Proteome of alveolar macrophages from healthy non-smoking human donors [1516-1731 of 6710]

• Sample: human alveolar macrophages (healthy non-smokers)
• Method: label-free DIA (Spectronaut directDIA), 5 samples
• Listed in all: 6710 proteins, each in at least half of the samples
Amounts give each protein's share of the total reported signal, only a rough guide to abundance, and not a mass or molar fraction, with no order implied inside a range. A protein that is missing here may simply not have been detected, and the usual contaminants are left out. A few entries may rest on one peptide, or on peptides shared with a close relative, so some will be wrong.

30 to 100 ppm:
• AARS1 – Alanine--tRNA ligase, cytoplasmic
• ABCB7 – Iron-sulfur clusters transporter ABCB7, mitochondrial
• ABCC1 – Multidrug resistance-associated protein 1
• ABCF1 – ATP-binding cassette sub-family F member 1
• ABI1 – Abl interactor 1
• ACAP2 – Arf-GAP with coiled-coil, ANK repeat and PH domain-containing protein 2
• ACBD3 – Golgi resident protein GCP60
• ACOX3 – Peroxisomal acyl-coenzyme A oxidase 3
• ADA2 – Adenosine deaminase 2
• AGFG1 – Arf-GAP domain and FG repeat-containing protein 1
• AGPAT2 – 1-acyl-sn-glycerol-3-phosphate acyltransferase beta
• AGPAT3 – 1-acyl-sn-glycerol-3-phosphate acyltransferase gamma
• AKR7A2 – Aflatoxin B1 aldehyde reductase member 2
• ALDH18A1 – Delta-1-pyrroline-5-carboxylate synthase
• ALDH4A1 – Delta-1-pyrroline-5-carboxylate dehydrogenase, mitochondrial
• ALDH7A1 – Alpha-aminoadipic semialdehyde dehydrogenase
• ANP32B – Acidic leucine-rich nuclear phosphoprotein 32 family member B
• ANXA6 – Annexin A6
• APEH – Acylamino-acid-releasing enzyme
• API5 – Apoptosis inhibitor 5
• APOA1 – Apolipoprotein A-I
• APOOL – MICOS complex subunit MIC27
• ARHGAP17 – Rho GTPase-activating protein 17
• ARHGAP30 – Rho GTPase-activating protein 30
• ARHGEF10L – Rho guanine nucleotide exchange factor 10-like protein
• ARHGEF7 – Rho guanine nucleotide exchange factor 7
• ATAD1 – Outer mitochondrial transmembrane helix translocase
• ATP1B1 – Sodium/potassium-transporting ATPase subunit beta-1
• ATP1B3 – Sodium/potassium-transporting ATPase subunit beta-3
• ATP2B1 – Plasma membrane calcium-transporting ATPase 1
• ATP2C1 – Calcium-transporting ATPase type 2C member 1
• BANF1 – Barrier-to-autointegration factor
• BUB3 – Mitotic checkpoint protein BUB3
• BZW1 – eIF5-mimic protein 2
• C4A – Complement C4-A
• CAMK2D – Calcium/calmodulin-dependent protein kinase type II subunit delta
• CBX3 – Chromobox protein homolog 3
• CCAR1 – Cell division cycle and apoptosis regulator protein 1
• CD101 – Immunoglobulin superfamily member 2
• CD47 – Leukocyte surface antigen CD47
• CDC5L – Cell division cycle 5-like protein
• CEBPB – CCAAT/enhancer-binding protein beta
• CLCN7 – H(+)/Cl(-) exchange transporter 7
• CLIP1 – CAP-Gly domain-containing linker protein 1
• COQ5 – 2-methoxy-6-polyprenyl-1,4-benzoquinol methylase, mitochondrial
• CPOX – Oxygen-dependent coproporphyrinogen-III oxidase, mitochondrial
• CPPED1 – Serine/threonine-protein phosphatase CPPED1
• CROCC2 – Ciliary rootlet coiled-coil protein 2
• CSE1L – Exportin-2
• CSNK2A1 – Casein kinase II subunit alpha
• CTDNEP1 – CTD nuclear envelope phosphatase 1
• DAD1 – Dolichyl-diphosphooligosaccharide--protein glycosyltransferase subunit DAD1
• DDRGK1 – DDRGK domain-containing protein 1
• DDX19B – ATP-dependent RNA helicase DDX19B
• DDX3X – ATP-dependent RNA helicase DDX3X
• DDX6 – Probable ATP-dependent RNA helicase DDX6
• DEK – Protein DEK
• DNPEP – Aspartyl aminopeptidase
• DTYMK – Thymidylate kinase
• DUT – Deoxyuridine 5'-triphosphate nucleotidohydrolase, mitochondrial
• ECSIT – Evolutionarily conserved signaling intermediate in Toll pathway, mitochondrial
• EIF5B – Eukaryotic translation initiation factor 5B
• EIF6 – Eukaryotic translation initiation factor 6
• ELMO2 – Engulfment and cell motility protein 2
• EMC2 – ER membrane protein complex subunit 2
• EMD – Emerin
• EPPK1 – Epiplakin
• EXOC2 – Exocyst complex component 2
• EXOC3 – Exocyst complex component 3
• EXOC5 – Exocyst complex component 5
• F11R – Junctional adhesion molecule A
• FAHD1 – Oxaloacetate tautomerase FAHD1, mitochondrial
• FASN – Fatty acid synthase
• FGR – Tyrosine-protein kinase Fgr
• FUBP3 – Far upstream element-binding protein 3
• FUS – RNA-binding protein FUS
• GART – Trifunctional purine biosynthetic protein adenosine-3
• GGA2 – ADP-ribosylation factor-binding protein GGA2
• GHITM – Growth hormone-inducible transmembrane protein
• GIMAP1 – GTPase IMAP family member 1
• GIT2 – ARF GTPase-activating protein GIT2
• GMIP – GEM-interacting protein
• GOT1 – Aspartate aminotransferase, cytoplasmic
• GSS – Glutathione synthetase
• GTF2I – General transcription factor II-I
• HABP2 – Factor VII-activating protease
• HINT3 – Adenosine 5'-monophosphoramidase HINT3
• HNRNPDL – Heterogeneous nuclear ribonucleoprotein D-like
• HNRNPH2 – Heterogeneous nuclear ribonucleoprotein H2
• IFIT3 – Interferon-induced protein with tetratricopeptide repeats 3
• IGHG2 – Immunoglobulin heavy constant gamma 2
• IGLC2/IGLC3 – Immunoglobulin lambda constant 2
• ILK – Scaffold protein ILK
• INPP5D – Phosphatidylinositol 3,4,5-trisphosphate 5-phosphatase 1
• ITGB5 – Integrin beta-5
• KGD4 – Alpha-ketoglutarate dehydrogenase component 4
• KLC1 – Kinesin light chain 1
• KPNA4 – Importin subunit alpha-3
• LNPK – Endoplasmic reticulum junction formation protein lunapark
• LRRC47 – Leucine-rich repeat-containing protein 47
• LSS – Lanosterol synthase
• LY75 – Lymphocyte antigen 75
• LYN – Tyrosine-protein kinase Lyn
• MAP2K3 – Dual specificity mitogen-activated protein kinase kinase 3
• MAT2A – S-adenosylmethionine synthase isoform type-2
• MCU – Calcium uniporter protein, mitochondrial
• MGLL – Monoglyceride lipase
• MOSPD2 – Motile sperm domain-containing protein 2
• MPEG1 – Macrophage-expressed gene 1 protein
• MPST – 3-mercaptopyruvate sulfurtransferase
• MRPL12 – Large ribosomal subunit protein bL12m
• MRPS22 – Small ribosomal subunit protein mS22
• MTHFD2 – Bifunctional methylenetetrahydrofolate dehydrogenase/cyclohydrolase, mitochondrial
• MYADM – Myeloid-associated differentiation marker
• MYO18A – Unconventional myosin-XVIIIa
• MYO1D – Unconventional myosin-Id
• MZT2B/MZT2A – Mitotic-spindle organizing protein 2B
• NACA – Nascent polypeptide-associated complex subunit alpha, muscle-specific form
• NAPRT – Nicotinate phosphoribosyltransferase
• NDUFA12 – NADH dehydrogenase [ubiquinone] 1 alpha subcomplex subunit 12
• NDUFB6 – NADH dehydrogenase [ubiquinone] 1 beta subcomplex subunit 6
• NDUFB9 – NADH dehydrogenase [ubiquinone] 1 beta subcomplex subunit 9
• NIBAN2 – Protein Niban 2
• NIT1 – Deaminated glutathione amidase
• NLRC4 – NLR family CARD domain-containing protein 4
• NOC2L – Nucleolar complex protein 2 homolog
• NUDC – Nuclear migration protein nudC
• NUDT9 – ADP-ribose pyrophosphatase, mitochondrial
• OAT – Ornithine aminotransferase, mitochondrial
• ODR4 – Protein odr-4 homolog
• OGFR – Opioid growth factor receptor
• OLA1 – Obg-like ATPase 1
• OSTC – Oligosaccharyltransferase complex subunit OSTC
• OTUB1 – Ubiquitin thioesterase OTUB1
• PAF1 – RNA polymerase II-associated factor 1 homolog
• PCYT1A – Choline-phosphate cytidylyltransferase A
• PDK3 – [Pyruvate dehydrogenase (acetyl-transferring)] kinase isozyme 3, mitochondrial
• PDLIM2 – PDZ and LIM domain protein 2
• PEX11B – Peroxisomal membrane protein 11B
• PFKP – ATP-dependent 6-phosphofructokinase, platelet type
• PGAM5 – Serine/threonine-protein phosphatase PGAM5, mitochondrial
• PGLS – 6-phosphogluconolactonase
• POLR2B – DNA-directed RNA polymerase II subunit RPB2
• PPP1R7 – Protein phosphatase 1 regulatory subunit 7
• PRDX2 – Peroxiredoxin-2
• PREB – Guanine nucleotide-exchange factor SEC12
• PREP – Prolyl endopeptidase
• PRKAR2A – cAMP-dependent protein kinase type II-alpha regulatory subunit
• PRPF6 – Pre-mRNA-processing factor 6
• PSMB4 – Proteasome subunit beta type-4
• PTGES2 – Prostaglandin E synthase 2
• PZP – Pregnancy zone protein
• RAB13 – Ras-related protein Rab-13
• RAB22A – Ras-related protein Rab-22A
• RAB27A – Ras-related protein Rab-27A
• RAB3GAP2 – Rab3 GTPase-activating protein non-catalytic subunit
• RAB5B – Ras-related protein Rab-5B
• RAB9A – Ras-related protein Rab-9A
• RABGGTA – Geranylgeranyl transferase type-2 subunit alpha
• RALB – Ras-related protein Ral-B
• RAP2A – Ras-related protein Rap-2a
• RBM39 – RNA-binding protein 39
• RCN1 – Reticulocalbin-1
• ROCK1 – Rho-associated protein kinase 1
• RP2 – Protein XRP2
• RPA1 – Replication protein A 70 kDa DNA-binding subunit
• RPL29 – Large ribosomal subunit protein eL29
• RPL38 – Large ribosomal subunit protein eL38
• RPP30 – Ribonuclease P protein subunit p30
• RPS27L – Ribosomal protein eS27-like
• RPS6KA3 – Ribosomal protein S6 kinase alpha-3
• SASH3 – SAM and SH3 domain-containing protein 3
• SCAMP2 – Secretory carrier-associated membrane protein 2
• SERPING1 – Plasma protease C1 inhibitor
• SF1 – Splicing factor 1
• SF3A3 – Splicing factor 3A subunit 3
• SLC16A3 – Monocarboxylate transporter 4
• SLC25A19 – Mitochondrial thiamine pyrophosphate carrier
• SLC25A25 – Mitochondrial adenyl nucleotide antiporter SLC25A25
• SNAP23 – Synaptosomal-associated protein 23
• SNRPGP15/SNRPG – Putative small nuclear ribonucleoprotein G-like protein 15
• SNX12 – Sorting nexin-12
• SNX17 – Sorting nexin-17
• SON – Protein SON
• SPAG9 – C-Jun-amino-terminal kinase-interacting protein 4
• SPG21 – Maspardin
• SPTLC1 – Serine palmitoyltransferase 1
• SRI – Sorcin
• STAT5A – Signal transducer and activator of transcription 5A
• STAT6 – Signal transducer and activator of transcription 6
• STRAP – Serine-threonine kinase receptor-associated protein
• SUB1 – Activated RNA polymerase II transcriptional coactivator p15
• SULT1A1 – Sulfotransferase 1A1
• TARS1 – Threonine--tRNA ligase 1, cytoplasmic
• TIMM9 – Mitochondrial import inner membrane translocase subunit Tim9
• TMED4 – Transmembrane emp24 domain-containing protein 4
• TMEM165 – Putative divalent cation/proton antiporter TMEM165
• TMX4 – Thioredoxin-related transmembrane protein 4
• TNPO1 – Transportin-1
• TOR1A – Torsin-1A
• TPP2 – Tripeptidyl-peptidase 2
• TRA2B – Transformer-2 protein homolog beta
• TRIM14 – Tripartite motif-containing protein 14
• TTC7A – Tetratricopeptide repeat protein 7A
• TUBB4A – Tubulin beta-4A chain
• TUBG1 – Tubulin gamma-1 chain
• UBE2I – SUMO-conjugating enzyme UBC9
• UNC13D – Protein unc-13 homolog D
• UQCR10 – Cytochrome b-c1 complex subunit 9
• USP14 – Ubiquitin carboxyl-terminal hydrolase 14
• VAPB – Vesicle-associated membrane protein-associated protein B/C
• VPS45 – Vacuolar protein sorting-associated protein 45
• VSIG4 – V-set and immunoglobulin domain-containing protein 4
• YARS2 – Tyrosine--tRNA ligase, mitochondrial
• YBX3 – Y-box-binding protein 3
• ZC3HAV1 – Zinc finger CCCH-type antiviral protein 1